== Ubiquitin-conjugating enzyme E2 H (Ube2h) in Mus musculus [P62257] ==

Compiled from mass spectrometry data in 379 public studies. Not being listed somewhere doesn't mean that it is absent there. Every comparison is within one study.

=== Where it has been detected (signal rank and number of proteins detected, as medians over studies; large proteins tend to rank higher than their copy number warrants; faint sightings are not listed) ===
  reticulocytes — #200 of 2000 (1 study)
  MII oocytes — #850 of 5200 (3 studies, 740 to 1200)
  tenocytes — #1100 of 6200 (1 study)
  late 1-cell embryo — #1000 of 5200 (2 studies, 1000 to 1100)
  neural progenitor cells — #1200 of 6300 (1 study)
  Hepa 1-6 cells — #1200 of 6100 (2 studies, 740 to 1600)
  late 2-cell embryo — #1100 of 5200 (2 studies, 1100 to 1200)
  pancreatic cancer organoids — #1200 of 5100 (1 study)
  forearm bone — #1400 of 6400 (1 study)
  cultured microglia — #1600 of 7000 (1 study)
  femur — #1500 of 6200 (1 study)
  pancreatic cancer cells — #1600 of 7100 (1 study)
  pelvis — #1500 of 6100 (1 study)
  iKras PDAC cells — #1400 of 5100 (1 study)
  tear fluid — #730 of 1300 (2 studies, 430 to 1000)
  calvarial osteoblasts — #1400 of 4800 (1 study)
  granulosa cells — #1200 of 3200 (1 study)
  4-cell embryo — #1200 of 3600 (2 studies, 1100 to 1400)
  lens fiber cells — #1000 of 2300 (1 study)
  cardiac outflow tract — #1700 of 6200 (1 study)
  cortical astrocytes — #1700 of 6500 (1 study)
  CD4+ T cells — #1800 of 7100 (7 studies, 1300 to 3500)
  Hoxb8-derived neutrophils — #1400 of 3900 (1 study)
  thymus — #2000 of 7800 (3 studies, 1300 to 2300)
  1-cell embryo — #1100 of 2500 (1 study)
  bone marrow — #2000 of 7600 (2 studies, 1800 to 2200)
  cortical neurons — #1900 of 6900 (3 studies, 350 to 3800)
  skin fibroblasts — #1700 of 5400 (1 study)
  small cell lung cancer cells — #1800 of 5700 (1 study)
  subcutaneous adipose tissue — #1900 of 6200 (2 studies, 1700 to 2100)
  2-cell embryo — #1100 of 2200 (1 study)
  hepatoma cells — #2200 of 8600 (1 study)
  cancer-associated fibroblasts — #1800 of 5500 (1 study)
  lung adenocarcinoma cells — #1800 of 5500 (1 study)
  round spermatids — #1900 of 6100 (2 studies, 1400 to 2500)
  pancreatic epithelial cells — #1900 of 5400 (1 study)
  8-cell embryo — #1600 of 3900 (2 studies, 1500 to 1700)
  epididymal white adipose tissue — #2000 of 6200 (3 studies, 1900 to 3100)
  pancreas — #2200 of 7000 (3 studies, 1900 to 2700)
  Hoxb8-derived macrophages — #1900 of 5100 (2 studies, 1600 to 2100)
  spinal cord stem cell cultures — #1800 of 4900 (1 study)
  visceral adipose tissue — #2100 of 6300 (2 studies, 1900 to 2300)
  calvaria — #1800 of 4600 (1 study)
  thoracic aorta — #2400 of 7900 (1 study)
  muscle-tendon junction — #1600 of 3400 (1 study)
  blood plasma — #1300 of 2400 (1 study)
  colon — #2400 of 8200 (4 studies, 1400 to 2600)
  gonadal adipose tissue — #2200 of 6400 (1 study)
  intestine — #2400 of 7800 (2 studies, 1500 to 3200)
  3T3-L1 adipocytes — #1500 of 3000 (1 study)
  B16 cells — #2100 of 5600 (1 study)
  embryonic fibroblasts — #2200 of 6500 (16 studies, middle half 1800 to 2600)
  lung — #2200 of 6300 (13 studies, middle half 2000 to 3200)
  pericytes — #2000 of 5000 (1 study)
  mammary tumor cells — #1500 of 2700 (1 study)
  spinal cord macrophages — #2600 of 8400 (1 study)
  embryonic cerebral cortex — #2300 of 6200 (2 studies, 2100 to 2400)
  lens — #1600 of 3100 (2 studies, 1200 to 2000)
  subcutaneous white adipose tissue — #2300 of 6100 (3 studies, 2200 to 3600)
  peripheral nerve — #1600 of 2900 (1 study)
  embryo — #2100 of 5400 (2 studies, 1300 to 2900)
  natural killer cells — #2000 of 4600 (1 study)
  microglia — #2300 of 6300 (7 studies, 2200 to 3600)
  hematopoietic progenitor cells — #2400 of 6600 (1 study)
  NSC-34 cells — #2400 of 6300 (1 study)
  AML12 cells — #1900 of 4100 (3 studies, 1400 to 2400)
  NIH-3T3 cells — #2200 of 5300 (6 studies, 1800 to 3200)
  skeletal muscle — #1900 of 3700 (8 studies, middle half 1500 to 2400)
  spermatogonia — #2600 of 7300 (1 study)
  neural stem cells — #2400 of 6200 (2 studies, 2300 to 2500)
  diaphragm — #2400 of 6100 (1 study)
  spleen — #2700 of 7500 (9 studies, middle half 2200 to 3000)
  full-grown oocytes — #1400 of 2200 (1 study)
  mIMCD3 cells — #2300 of 5400 (1 study)
  C2C12 cells — #2400 of 6100 (2 studies, 2300 to 2500)
  N9 microglia — #2500 of 6300 (1 study)
  γδT17 cells — #2500 of 6100 (1 study)
  olfactory bulb — #2200 of 4800 (2 studies, 760 to 3600)
  T cells — #2500 of 6100 (3 studies, 2100 to 3300)
  lung fibroblasts — #2700 of 7100 (1 study)
  cortical cultures (Mus musculus with Human alphaherpesvirus 1) — #2000 of 4100 (1 study)
  astrocytes — #2600 of 6800 (2 studies, 2200 to 3100)
  CD8+ T cells — #2600 of 6800 (9 studies, middle half 1900 to 3300)
  adipose tissue — #2600 of 6500 (1 study)
  marginal zone B cells — #2300 of 4900 (1 study)
  splenic marginal zone B cells — #2300 of 4900 (1 study)
  bone marrow neutrophils — #2000 of 3700 (2 studies, 1800 to 2200)
  gastric epithelial cells — #2200 of 4400 (1 study)
  cortical cultures — #2200 of 4200 (1 study)
  splenic red pulp macrophages — #2700 of 6400 (1 study)
  soleus muscle — #2300 of 4900 (4 studies, 1800 to 3000)
  blastocyst — #2400 of 5100 (2 studies, 2100 to 2700)
  midbrain — #2400 of 5100 (1 study)
  oocytes — #2100 of 3800 (4 studies, 820 to 3200)
  fibroblasts — #2700 of 6400 (2 studies, 2600 to 2800)
  pancreatic islets — #2900 of 7200 (4 studies, 2000 to 3700)
  bone marrow pro/pre-B cells — #2200 of 4200 (1 study)
  brown adipose tissue — #2700 of 6000 (4 studies, 2100 to 3100)
  podocytes — #3000 of 7400 (1 study)
  dorsal root ganglion — #3300 of 8800 (2 studies, 1900 to 4600)
  tendon — #2100 of 3600 (1 study)
  muscle stem cells — #2700 of 5900 (2 studies, 2000 to 3400)
  naive CD4+ T cells — #2000 of 3100 (1 study)
  blood myeloid cells — #2800 of 6000 (1 study)
  E0771 cells — #2800 of 6000 (1 study)
  brain endothelial cells — #3100 of 7200 (1 study)
  lung neutrophils — #2300 of 4000 (2 studies, 2000 to 2600)
  hippocampal neurons — #3100 of 7300 (2 studies, 2600 to 3500)
  quadriceps muscle — #2500 of 4700 (2 studies, 2200 to 2800)
  retina — #2500 of 4800 (5 studies, 2100 to 3200)
  somites — #3100 of 7500 (1 study)
  lineage-negative bone marrow cells — #2300 of 4000 (1 study)
  colon epithelial cells — #3000 of 6800 (1 study)
  Neuro-2a cells — #3100 of 7200 (2 studies, 1700 to 4500)
  gonadal white adipocytes — #3200 of 7600 (1 study)
  CLU177 cells — #2300 of 4100 (1 study)
  posterior presomitic mesoderm — #3200 of 7400 (1 study)
  MEF cells — #2600 of 5100 (1 study)
  back skin — #2200 of 3600 (1 study)
  testis — #2800 of 5900 (7 studies, 2300 to 4500)
  liver — #2800 of 5700 (51 studies, middle half 2300 to 3200)
  primary hepatocytes — #2600 of 4900 (2 studies, 2000 to 3200)
  IMG microglial cells — #3300 of 7700 (2 studies, 3100 to 3400)
  gastrocnemius muscle — #2300 of 3800 (4 studies, 1700 to 2700)
  cerebral cortex — #3100 of 6700 (8 studies, middle half 2800 to 3300)
  C2C12 myotubes — #2700 of 5400 (2 studies, 2200 to 3300)
  Pfa1 cells — #2400 of 4100 (1 study)
  spleen T cells — #2200 of 3300 (1 study)
  anterior presomitic mesoderm — #3300 of 7500 (1 study)
  spleen B cells — #2900 of 5900 (2 studies, 2500 to 3300)
  RAW264.7 cells — #2600 of 4900 (3 studies, 1500 to 3800)
  ovary — #3100 of 6900 (2 studies, 3000 to 3300)
  peritoneal macrophages — #3100 of 6800 (1 study)
  stomach — #3300 of 7700 (3 studies, 2700 to 3900)
  head — #2900 of 5800 (1 study)
  cortico-hippocampal neurons — #2400 of 3800 (1 study)
  activated splenocytes — #2700 of 5000 (1 study)
  lymph node T cells — #3200 of 7000 (1 study)
  preosteoclasts — #2900 of 5600 (1 study)
  neuroblastoma tumor — #3500 of 8200 (2 studies, 2700 to 4300)
  Th2 cells — #3300 of 7200 (2 studies, 2000 to 4600)
  embryo head — #3300 of 7400 (1 study)
  LM3 cells — #2900 of 5800 (1 study)
  large intestine — #3300 of 7300 (1 study)
  alveolar macrophages — #2500 of 4000 (1 study)
  cerebellum — #3200 of 6600 (5 studies, 2400 to 4000)
  prefrontal cortex — #3000 of 5600 (4 studies, 2900 to 3100)
  forepaw — #2400 of 3500 (1 study)
  hippocampus — #3200 of 6300 (16 studies, middle half 2800 to 3400)
  heart left ventricle — #2900 of 5000 (1 study)
  embryonic stem cells — #3200 of 6200 (4 studies, 2700 to 3600)
  primary myoblasts — #3200 of 6000 (1 study)
  cultured hippocampal neurons — #2700 of 4400 (1 study)
  brain — #3300 of 6700 (20 studies, middle half 2700 to 4200)
  sciatic nerve — #3300 of 6400 (5 studies, 1800 to 4000)
  neural retina — #3000 of 5300 (1 study)
  nucleus accumbens — #3000 of 5400 (1 study)
  cytotoxic T cells — #3400 of 6700 (4 studies, 2900 to 4000)
  kidney — #3500 of 6600 (11 studies, middle half 2900 to 3700)
  B16-F10 cells — #3700 of 7400 (1 study)
  bone marrow-derived macrophages — #3400 of 6300 (6 studies, 2400 to 3700)
  intestinal epithelial cells — #3600 of 7300 (1 study)
  immortalized bone marrow-derived macrophages — #3400 of 6300 (1 study)
  activated B cells — #3800 of 7800 (2 studies, 3600 to 3900)
  kidney glomerulus — #4100 of 8800 (1 study)
  spinal cord neural stem cells — #3200 of 5400 (1 study)
  corpus callosum — #3100 of 5100 (2 studies, 2500 to 3800)
  aorta — #2900 of 4200 (2 studies, 2400 to 3300)
  Ba/F3 cells — #3300 of 5300 (2 studies, 2700 to 3800)
  BV-2 cells — #3500 of 6200 (3 studies, 2800 to 3800)
  cortex — #3700 of 6700 (1 study)
  heart — #3400 of 5500 (9 studies, middle half 2800 to 3600)
  Th17 cells — #3100 of 4600 (2 studies, 2100 to 4100)
  striatum — #3800 of 6500 (5 studies, 2300 to 4200)
  paw skin — #3900 of 6900 (2 studies, 3400 to 4400)
  hypothalamus — #3800 of 6300 (5 studies, 2100 to 4300)
  MH22a cells — #3800 of 6300 (1 study)
  forebrain — #4200 of 7600 (1 study)
  spermatocytes — #4100 of 7000 (1 study)
  bone marrow inflammatory monocytes — #4000 of 6700 (1 study)
  small intestine — #4100 of 6900 (1 study)
  thalamus — #4600 of 8800 (1 study)
  gastruloids — #3700 of 5500 (1 study)
  lung tumor — #3700 of 5500 (1 study)
  J774A.1 cells — #3900 of 5900 (1 study)
  B cells — #4100 of 6800 (2 studies, 4000 to 4300)
  liver sinusoidal endothelial cells — #4200 of 6500 (1 study)
  hippocampal graft (Homo sapiens with Mus musculus) — #4500 of 7600 (1 study)
  mast cells — #4300 of 6600 (1 study)
  ML-1 cells — #4500 of 7000 (1 study)
  kidney tubules — #4500 of 6600 (1 study)
  pluripotent stem cells — #4700 of 7000 (1 study)
  blood progenitor cells — #5300 of 8300 (1 study)
  glomeruli — #6300 of 9700 (1 study)

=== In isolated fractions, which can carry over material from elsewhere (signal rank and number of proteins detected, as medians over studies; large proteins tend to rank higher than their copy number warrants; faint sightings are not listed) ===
  retina photoreceptor segments, photoreceptor segments — #330 of 3000 (1 study)
  brain microvessels, microvascular fragments — #1200 of 9100 (1 study)
  bone marrow neutrophils, neutrophil extracellular traps (Mus musculus with SFTS virus) — #1000 of 4200 (1 study)
  gonadal white adipocytes, culture medium — #1500 of 6900 (1 study)
  bone marrow, cytoplasm — #1600 of 8000 (1 study)
  lung, nuclear extract — #1600 of 7400 (1 study)
  kidney, nuclear extract — #2000 of 7200 (1 study)

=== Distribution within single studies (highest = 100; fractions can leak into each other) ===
  thymus 100, spleen 51, lung 29
  MII oocytes 100, late 1-cell embryo 70, 4-cell embryo 69, late 2-cell embryo 64, down to morula 34
  cultured microglia 100, microglia 49, BV-2 cells 19
  gonadal adipose tissue 100, subcutaneous white adipose tissue 98, bone marrow 92, spleen 76, down to small intestine 35
  fractions of neural stem cells: cytosol 100, whole 61, nucleus 22

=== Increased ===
  TLR9 ligand added vs none, in wild-type B cells stimulated with anti-IgM and anti-CD40 — splenic CD23+ B cells from mice, purified and stimulated in vitro — 1.4x (n=4)
  TLR9 ligand added vs none, in Rock1 knockout B cells stimulated with anti-IgM and anti-CD40 — splenic CD23+ B cells from mice, purified and stimulated in vitro — 1.4x (n=4)
  24 h starvation vs untreated — cultured Kras-driven mouse cancer cells (PMXS vector control line) — 1.4x (n=3)
  epiblast-like stem cells (72 h) vs 2iL ground state — mouse E14Tg2a embryonic stem cells — 1.7x (n=3)
  2iL to serum/LIF for 7 days vs 2iL — mouse E14Tg2a embryonic stem cells — 1.8x (n=3)
  day 4 neutrophils vs day 0 progenitors, control cells — neutrophils differentiated from mouse Hoxb8 cells for 4 days vs mouse Hoxb8 cell-derived progenitors, before differentiation — 7.9x (n=3)
  high-fat diet-induced obesity vs chow-fed control — inguinal white adipose tissue of adult male C57BL/6J mice — 2.1x (n=5)
  wild-type Citrobacter rodentium infection vs uninfected — intestinal epithelial cells isolated from the colon of mice — 1.4x (n=2)
  ethanol vs untreated, in Bbs4 knockout cells — mouse kidney medullary (KM) cells — quantified only in Bbs4 KO EtOH (n=3)
  Neisseria OMVs (50 µg/mL, 24 h) vs PBS — mouse macrophages in culture — 1.6x (n=3)
  IL-4 vs untreated — cultured primary mouse mast cells — 1.6x (n=4)
  IgE and IL-4 vs untreated — cultured primary mouse mast cells — 1.8x (n=4)
  IL-4 and IL-33 vs untreated — cultured primary mouse mast cells — 1.5x (n=4)
  IgE, IL-4 and IL-33 vs untreated — cultured primary mouse mast cells — 1.5x (n=4)
  tirapazamine-resistant subline (kept in 5 µM tirapazamine) vs parental line — mouse MH22a hepatoma cells — 1.3x (n=3)
  postnatal day 5 vs day 2 — oocytes isolated from mouse ovaries — 3.5x (n=6)
  round spermatids vs late diplotene spermatocytes — sorted male germ cells from mouse testis — 2.2x (n=3)

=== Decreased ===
  8-cell embryo vs 4-cell embryo — mouse oocytes and preimplantation embryos — 1.7x (n=3)
  activated vs naive — primary B cells from mouse lymph nodes — 2.2x (n=3)
  LPS and IL-4 (24 h) vs naive — CD19+ B cells sorted from lymph nodes of adult C57BL/6 mice — 1.5x (n=3)
  anti-CD40 + IL-4 (40 h) vs naive — B cells purified from lymph nodes of adult C57BL/6 mice — 1.8x (n=3)
  anti-IgM + anti-CD40 (40 h) vs naive — B cells purified from lymph nodes of adult C57BL/6 mice — 1.8x (n=3)
  anti-IgM + anti-CD40 + IL-4 (40 h) vs naive — B cells purified from lymph nodes of adult C57BL/6 mice — 2x (n=3)
  anti-IgM + IL-4 (40 h) vs naive — B cells purified from lymph nodes of adult C57BL/6 mice — 2x (n=3)
  Ybx1 shRNA knockdown vs non-targeting shRNA — mouse Ba/F3 pro-B cells expressing JAK2 V617F — 1.7x (n=4)
  Compound 27 Elovl1 inhibitor (7 days) vs vehicle — membrane fraction of bone marrow cells from INR leukemic mice co-cultured with bone marrow endothelial cells — 2.7x (n=3)
  leukemia with heterozygous mutant IL7R vs control pro/pre-B cells — sorted CD45-intermediate B220-intermediate IgM-negative pro- and pre-B cell precursors from bone marrow of mice — 1.5x (n=3)
  leukemia with homozygous mutant IL7R vs control pro/pre-B cells — sorted CD45-intermediate B220-intermediate IgM-negative pro- and pre-B cell precursors from bone marrow of mice — 1.7x (n=3)
  CD3/CD28 activation for 24 h vs non-stimulated, empty vector — primary CD4+ T cells from mice transduced with an empty vector — 2.3x (n=4)
  CD3/CD28 activation for 48 h vs non-stimulated, empty vector — primary CD4+ T cells from mice transduced with an empty vector — 2.8x (n=4)
  CD3/CD28 stimulation for 48 h vs not stimulated, Foxk1 knockout — CD8+ T cells from wild-type mice — 1.9x (n=4)
  ZNG1 mutant vs wild type, both with Beng50 — cultured mouse cells with mutant ZNG1 vs cultured mouse cells with wild-type ZNG1 — 1.5x (n=4)
  CYLD-deficient vs wild-type, day 4 of reprogramming — mouse embryonic fibroblasts and early iPSC colonies during reprogramming with Yamanaka factors — 2.2x (n=3)
  4 weeks high-fat diet then 4 weeks chow vs 8 weeks regular chow — epididymal visceral white adipose tissue of mice — 2.8x (n=5)
  medium from Atg7 knockout adipocytes vs medium from wild type adipocytes, both on high-fat diet — medium conditioned for 24 h by gonadal white adipose tissue adipocytes from high-fat-diet-fed mice — 1.5x (n=4)
  4 weeks vs 1 week of age — kidney of C57BL/6J mice — 1.9x (n=10)
  osmotic stress (sucrose 450 mosm/L, 24 h) vs control medium, both Bpgm knockdown — mouse embryonic fibroblast (MEF) cells — 1.7x (n=5)
  cycloheximide vs control — mouse NIH/3T3 fibroblasts — 1.6x (n=4)
  postnatal day 21 vs day 15 — oocytes isolated from mouse ovaries — 1.6x (n=6)
  24 h 2D culture of primary hepatocytes vs whole liver — primary hepatocytes isolated from liver of adult male C57BL/6NTac mice and 2D-cultured vs liver of adult male C57BL/6NTac mice — 2.3x (n=8)
  Ube2h conditional knockout vs wild type — sorted blood reticulocytes of mice — 5.2x (n=3)
  Ube2h conditional knockout (Vav1-Cre) vs wild type — sorted blood reticulocytes of mice — 100x (n=3)
  Maea conditional knockout (Vav1-Cre) vs wild type — sorted blood reticulocytes of mice — 1.8x (n=2)
  corneal abrasion (18 h) vs basal, in Pax6+/+ mice — tears of adult female mice — 1.7x (n=5)
  Mov10l1 conditional knockout vs littermate control — testes of adult mice — 1.7x (n=5)

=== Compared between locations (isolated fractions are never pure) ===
  isolated brain endothelial cells vs full brain tissue — Mus musculus — 4x lower (n=4)
  kidney vs liver, ZT4 — Mus musculus nuclear extract — 1.7x higher (n=3)
  liver vs brain — Mus musculus — 1.7x higher (n=2)
  lung vs liver, ZT7 — Mus musculus nuclear extract — 2.2x higher (n=3)
  nucleus vs whole cell input — mouse neural stem cells — 2.7x lower (n=4)
  nucleus vs cytosol — mouse neural stem cells — 4.5x lower (n=4)
  outer nuclear layer vs photoreceptor segments, in control mice — Mus musculus — 6.2x lower (n=6)
  thymus vs spleen — Mus musculus — 1.7x higher (n=3)

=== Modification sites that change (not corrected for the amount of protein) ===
  S2 phosphorylation (P62257): Dp1Tyb (three Dyrk1a copies) vs Dp1Tyb with Dyrk1a reduced to two copies — embryonic hearts of E13.5 mice — 1.4x lower (n=5)
  S3 phosphorylation (P62257): Dp1Tyb (three Dyrk1a copies) vs Dp1Tyb with Dyrk1a reduced to two copies — embryonic hearts of E13.5 mice — 1.5x lower (n=5)
  S3 and/or S5 phosphorylation (P62257): insulin (100 nM, 10 min) vs no insulin, in control cells — mouse 3T3-L1 adipocytes differentiated in culture — 7.4x higher (n=6)
  S3 and/or S5 phosphorylation (P62257): insulin (100 nM, 10 min) vs no insulin, in chronic insulin-treated cells — mouse 3T3-L1 adipocytes differentiated in culture — 5.7x higher (n=4)
  S3 and/or S5 phosphorylation (P62257): insulin (100 nM, 10 min) vs no insulin, in dexamethasone-treated cells — mouse 3T3-L1 adipocytes differentiated in culture — 6x higher (n=4)
  S3 and/or S5 phosphorylation (P62257): insulin (100 nM, 10 min) vs no insulin, in TNF-treated cells — mouse 3T3-L1 adipocytes differentiated in culture — 5.8x higher (n=4); this study has 5 more such comparisons